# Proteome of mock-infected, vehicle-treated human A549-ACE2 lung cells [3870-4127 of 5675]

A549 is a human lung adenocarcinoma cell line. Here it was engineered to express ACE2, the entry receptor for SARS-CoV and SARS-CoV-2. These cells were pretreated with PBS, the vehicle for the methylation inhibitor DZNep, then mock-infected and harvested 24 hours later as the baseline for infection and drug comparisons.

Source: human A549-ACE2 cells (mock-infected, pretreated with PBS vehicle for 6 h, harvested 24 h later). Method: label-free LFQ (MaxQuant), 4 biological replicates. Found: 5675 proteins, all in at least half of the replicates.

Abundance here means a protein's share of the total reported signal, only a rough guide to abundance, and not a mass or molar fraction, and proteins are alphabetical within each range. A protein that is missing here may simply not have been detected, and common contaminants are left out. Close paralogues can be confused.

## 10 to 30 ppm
gene name	protein name
AACS	Acetoacetyl-CoA synthetase
ACADM	Medium-chain specific acyl-CoA dehydrogenase, mitochondrial
ACSS2	Acetyl-coenzyme A synthetase, cytoplasmic
ACY1	Aminoacylase-1
ADGRG2	Adhesion G-protein coupled receptor G2
AGL	Glycogen debranching enzyme
ALDH4A1	Delta-1-pyrroline-5-carboxylate dehydrogenase, mitochondrial
ALG5	Dolichyl-phosphate beta-glucosyltransferase
ALG8	Dolichyl pyrophosphate Glc1Man9GlcNAc2 alpha-1,3-glucosyltransferase
AMFR	E3 ubiquitin-protein ligase AMFR
ANKRD11	Ankyrin repeat domain-containing protein 11
ANKRD52	Serine/threonine-protein phosphatase 6 regulatory ankyrin repeat subunit C
ANKRD54	Ankyrin repeat domain-containing protein 54
ANTXR1	Anthrax toxin receptor 1
AP1S1	AP-1 complex subunit sigma-1A
APOBEC3C	DNA dC->dU-editing enzyme APOBEC-3C
APOOL	MICOS complex subunit MIC27
ARFGEF3	Brefeldin A-inhibited guanine nucleotide-exchange protein 3
ARK2N	Protein ARK2N
ARL2	ADP-ribosylation factor-like protein 2
ARMC10	Armadillo repeat-containing protein 10
ASCC2	Activating signal cointegrator 1 complex subunit 2
ATAD2	ATPase family AAA domain-containing protein 2
ATG4B	Cysteine protease ATG4B
B3GLCT	Beta-1,3-glucosyltransferase
BABAM2	BRISC and BRCA1-A complex member 2
BCAP29	B-cell receptor-associated protein 29
BICD2	Protein bicaudal D homolog 2
BNIP3	BCL2/adenovirus E1B 19 kDa protein-interacting protein 3
BOD1L1	Biorientation of chromosomes in cell division protein 1-like 1
BRD3	Bromodomain-containing protein 3
C11orf68	UPF0696 protein C11orf68
C19orf25	UPF0449 protein C19orf25
C2orf49	Ashwin
CARD19	Caspase recruitment domain-containing protein 19
CASC3	Protein CASC3
CASK	Peripheral plasma membrane protein CASK
CASTOR2	Cytosolic arginine sensor for mTORC1 subunit 2
CBLL1	E3 ubiquitin-protein ligase Hakai
CDC42EP4	Cdc42 effector protein 4
CDK5RAP3	CDK5 regulatory subunit-associated protein 3
CIP2A	Protein CIP2A
CLCN7	H(+)/Cl(-) exchange transporter 7
COG2	Conserved oligomeric Golgi complex subunit 2
COQ5	2-methoxy-6-polyprenyl-1,4-benzoquinol methylase, mitochondrial
COQ6	Ubiquinone biosynthesis monooxygenase COQ6, mitochondrial
COX7A2L	Cytochrome c oxidase subunit 7A2-like, mitochondrial
CRYZL1	Quinone oxidoreductase-like protein 1
CTSA	Lysosomal protective protein
CXADR	Coxsackievirus and adenovirus receptor
DAGLB	Diacylglycerol lipase-beta
DBR1	Lariat debranching enzyme
DCDC2	Doublecortin domain-containing protein 2
DDX28	Probable ATP-dependent RNA helicase DDX28
DHPS	Deoxyhypusine synthase
DIP2A	Disco-interacting protein 2 homolog A
DLG5	Disks large homolog 5
DMTN	Dematin
DR1	Protein Dr1
DUS3L	tRNA-dihydrouridine(47) synthase [NAD(P)(+)]-like
ECHDC1	Ethylmalonyl-CoA decarboxylase
ECT2	Protein ECT2
EDC3	Enhancer of mRNA-decapping protein 3
EHBP1L1	EH domain-binding protein 1-like protein 1
EIF2D	Eukaryotic translation initiation factor 2D
EIF4G3	Eukaryotic translation initiation factor 4 gamma 3
ELMO2	Engulfment and cell motility protein 2
ELMOD2	ELMO domain-containing protein 2
EMC9	ER membrane protein complex subunit 9
EML1	Echinoderm microtubule-associated protein-like 1
ENO3	Beta-enolase
EPDR1	Mammalian ependymin-related protein 1
EPHB2	Ephrin type-B receptor 2
ERI1	3'-5' exoribonuclease 1
EXOC3	Exocyst complex component 3
FAM114A2	Protein FAM114A2
FAM98C	Protein FAM98C
FBXO21	F-box only protein 21
FGD6	FYVE, RhoGEF and PH domain-containing protein 6
FLAD1	FAD synthase
FNBP4	Formin-binding protein 4
FNTB	Protein farnesyltransferase subunit beta
GEMIN2	Gem-associated protein 2
GGA3	ADP-ribosylation factor-binding protein GGA3
GINS1	DNA replication complex GINS protein PSF1
GIT2	ARF GTPase-activating protein GIT2
GMDS	GDP-mannose 4,6 dehydratase
GOLPH3L	Golgi phosphoprotein 3-like
GPR107	Protein GPR107
GYS1	Glycogen [starch] synthase, muscle
HAUS7	HAUS augmin-like complex subunit 7
HECTD3	E3 ubiquitin-protein ligase HECTD3
HPS6	BLOC-2 complex member HPS6
IFI35	Interferon-induced 35 kDa protein
IFT74	Intraflagellar transport protein 74 homolog
IGF1R	Insulin-like growth factor 1 receptor
IMP3	U3 small nucleolar ribonucleoprotein protein IMP3
INTS11	Integrator complex subunit 11
ISCU	Iron-sulfur cluster assembly enzyme ISCU
ITCH	E3 ubiquitin-protein ligase Itchy homolog
IVD	Isovaleryl-CoA dehydrogenase, mitochondrial
JUND	Transcription factor JunD
KIF22	Kinesin-like protein KIF22
L3HYPDH	Trans-3-hydroxy-L-proline dehydratase
LCMT1	Leucine carboxyl methyltransferase 1
LGALSL	Galectin-related protein
LOXL2	Lysyl oxidase homolog 2
LRATD2	Protein LRATD2
LSR	Lipolysis-stimulated lipoprotein receptor
MAD1L1	Mitotic spindle assembly checkpoint protein MAD1
MAFG	Transcription factor MafG
MANBAL	Protein MANBAL
MAPKAPK2	MAP kinase-activated protein kinase 2
MAPKAPK3	MAP kinase-activated protein kinase 3
MBP	Myelin basic protein
MED1	Mediator of RNA polymerase II transcription subunit 1
MED8	Mediator of RNA polymerase II transcription subunit 8
MELTF	Melanotransferrin
MFN2	Mitofusin-2
MFSD10	Major facilitator superfamily domain-containing protein 10
MGRN1	E3 ubiquitin-protein ligase MGRN1
MGST2	Microsomal glutathione S-transferase 2
MID1IP1	Mid1-interacting protein 1
MPDU1	Mannose-P-dolichol utilization defect 1 protein
MRPL20	Large ribosomal subunit protein bL20m
MRPL21	Large ribosomal subunit protein bL21m
MRPL54	Large ribosomal subunit protein mL54
MSMO1	Methylsterol monooxygenase 1
MTA1	Metastasis-associated protein MTA1
NCK1	SH2/SH3 adapter protein NCK1
NDUFB8	NADH dehydrogenase [ubiquinone] 1 beta subcomplex subunit 8, mitochondrial
NECAP2	Adaptin ear-binding coat-associated protein 2
NECTIN3	Nectin-3
NEO1	Neogenin
NIPSNAP3A	Protein NipSnap homolog 3A
NMI	N-myc-interactor
NNT	NAD(P) transhydrogenase, mitochondrial
NOL10	Nucleolar protein 10
NRBF2	Nuclear receptor-binding factor 2
NSL1	Kinetochore-associated protein NSL1 homolog
NUDT15	Nucleotide triphosphate diphosphatase NUDT15
OCLN	Occludin
OTUD4	OTU domain-containing protein 4
OXSM	3-oxoacyl-[acyl-carrier-protein] synthase, mitochondrial
PALS1	Protein PALS1
PARD6B	Partitioning defective 6 homolog beta
PCF11	Pre-mRNA cleavage complex 2 protein Pcf11
PDE3A	cGMP-inhibited 3',5'-cyclic phosphodiesterase 3A
PDE4D	3',5'-cyclic-AMP phosphodiesterase 4D
PDIA5	Protein disulfide-isomerase A5
PEX14	Peroxisomal membrane protein PEX14
PGM2L1	Glucose 1,6-bisphosphate synthase
PI4KA	Phosphatidylinositol 4-kinase alpha
PKN1	Serine/threonine-protein kinase N1
PLCD3	1-phosphatidylinositol 4,5-bisphosphate phosphodiesterase delta-3
PLIN2	Perilipin-2
PLPP1	Phospholipid phosphatase 1
POLR1F	DNA-directed RNA polymerase I subunit RPA43
POM121C	Nuclear envelope pore membrane protein POM 121C
PPIP5K2	Inositol hexakisphosphate and diphosphoinositol-pentakisphosphate kinase 2
PPP1R11	E3 ubiquitin-protein ligase PPP1R11
PPT1	Palmitoyl-protein thioesterase 1
PRKD2	Serine/threonine-protein kinase D2
PSMB8	Proteasome subunit beta type-8
PSMB9	Proteasome subunit beta type-9
PSMG3	Proteasome assembly chaperone 3
PTDSS1	Phosphatidylserine synthase 1
RABGGTB	Geranylgeranyl transferase type-2 subunit beta
RAI1	Retinoic acid-induced protein 1
RAP2B	Ras-related protein Rap-2b
RBM26	RNA-binding protein 26
RCC1L	RCC1-like G exchanging factor-like protein
RCL1	RNA 3'-terminal phosphate cyclase-like protein
REPIN1	DNA-binding protein REPIN1
REXO4	RNA exonuclease 4
RFFL	E3 ubiquitin-protein ligase rififylin
RHBDF2	Inactive rhomboid protein 2
RIOK2	Serine/threonine-protein kinase RIO2
RIOX1	Ribosomal oxygenase 1
RIPK1	Receptor-interacting serine/threonine-protein kinase 1
RNF14	E3 ubiquitin-protein ligase RNF14
RNF214	RING finger protein 214
RPP40	Ribonuclease P protein subunit p40
RPRD2	Regulation of nuclear pre-mRNA domain-containing protein 2
RRAGC/RRAGD	Ras-related GTP-binding protein C
RTF1	RNA polymerase-associated protein RTF1 homolog
SAMD4B	Protein Smaug homolog 2
SCAF1	Splicing factor, arginine/serine-rich 19
SELENOS	Selenoprotein S
SIGMAR1	Sigma non-opioid intracellular receptor 1
SLC27A4	Long-chain fatty acid transport protein 4
SLC30A7	Zinc transporter 7
SLC35B2	Adenosine 3'-phospho 5'-phosphosulfate transporter 1
SLC44A1	Choline transporter-like protein 1
SLC7A1	High affinity cationic amino acid transporter 1
SLC7A7	Y+L amino acid transporter 1
SMARCA2	SWI/SNF-related matrix-associated actin-dependent regulator of chromatin subfamily A member 2
SMIM12	Small integral membrane protein 12
SPC25	Kinetochore protein Spc25
SPOUT1	28S rRNA (uridine-N(3))-methyltransferase
SPRYD4	SPRY domain-containing protein 4
SPTLC2	Serine palmitoyltransferase 2
SRCAP	Helicase SRCAP
SREK1	Splicing regulatory glutamine/lysine-rich protein 1
SRFBP1	Serum response factor-binding protein 1
SRGAP1	SLIT-ROBO Rho GTPase-activating protein 1
STK10	Serine/threonine-protein kinase 10
STK38	Serine/threonine-protein kinase 38
STX10	Syntaxin-10
STX17	Syntaxin-17
TARBP1	tRNA (guanosine(18)-2'-O)-methyltransferase TARBP1
TARS2	Threonine--tRNA ligase, mitochondrial
TBC1D13	TBC1 domain family member 13
TBC1D17	TBC1 domain family member 17
TBC1D22A	TBC1 domain family member 22A
TBC1D4	TBC1 domain family member 4
TCEAL1	Transcription elongation factor A protein-like 1
TDRD3	Tudor domain-containing protein 3
TGFBR2	TGF-beta receptor type-2
TIMM23/TIMM23B	Mitochondrial import inner membrane translocase subunit Tim23
TLE1	Transducin-like enhancer protein 1
TMA16	Translation machinery-associated protein 16
TMBIM6	Bax inhibitor 1
TMED8	Protein TMED8
TMEM167A	Protein kish-A
TMEM9B	Transmembrane protein 9B
TMUB1	Transmembrane and ubiquitin-like domain-containing protein 1
TNKS	Poly [ADP-ribose] polymerase tankyrase-1
TOE1	Target of EGR1 protein 1
TOR4A	Torsin-4A
TPMT	Thiopurine S-methyltransferase
TPRG1L	Tumor protein p63-regulated gene 1-like protein
TRAFD1	TRAF-type zinc finger domain-containing protein 1
TRIM32	E3 ubiquitin-protein ligase TRIM32
TRIM4	E3 ubiquitin-protein ligase TRIM4
TRIOBP	TRIO and F-actin-binding protein
TRUB2	Pseudouridylate synthase TRUB2, mitochondrial
TSC2	Tuberin
TSPAN13	Tetraspanin-13
TSR2	Pre-rRNA-processing protein TSR2 homolog
TTC4	Tetratricopeptide repeat protein 4
TXNL4A	Thioredoxin-like protein 4A
UBE2J1	Ubiquitin-conjugating enzyme E2 J1
UBE3A	Ubiquitin-protein ligase E3A
UFSP2	Ufm1-specific protease 2
UGT1A6	UDP-glucuronosyltransferase 1A6
USP19	Ubiquitin carboxyl-terminal hydrolase 19
VIPAS39	Spermatogenesis-defective protein 39 homolog
VRK2	Serine/threonine-protein kinase VRK2
WDR26	WD repeat-containing protein 26
WDR3	WD repeat-containing protein 3
WDR45B	WD repeat domain phosphoinositide-interacting protein 3
WDR54	WD repeat-containing protein 54
XPC	DNA repair protein complementing XP-C cells
XPNPEP3	Xaa-Pro aminopeptidase 3
ZCCHC3	Zinc finger CCHC domain-containing protein 3
ZFAND6	AN1-type zinc finger protein 6
ZNF330	Zinc finger protein 330